== dksA (dosage-dependent dnaK suppressor protein) in Salmonella enterica ==

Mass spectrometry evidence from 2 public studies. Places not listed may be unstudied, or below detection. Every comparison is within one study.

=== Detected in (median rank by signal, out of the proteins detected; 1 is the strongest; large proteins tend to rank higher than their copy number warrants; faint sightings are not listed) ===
- cultured cells [#430 of 1600 (2 studies, 270 to 580)]

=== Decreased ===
- Salmonella enterica serovar Typhimurium SL1344 cultures grown in LB 0.3 M NaCl for 4 h | 1 mM indole vs mock | 1.4× (n=4)
- Salmonella enterica serovar Typhimurium SL1344 cultures grown in LB 0.3 M NaCl for 4 h | 0.25 mM 7-methylindole vs mock | 1.4× (n=4)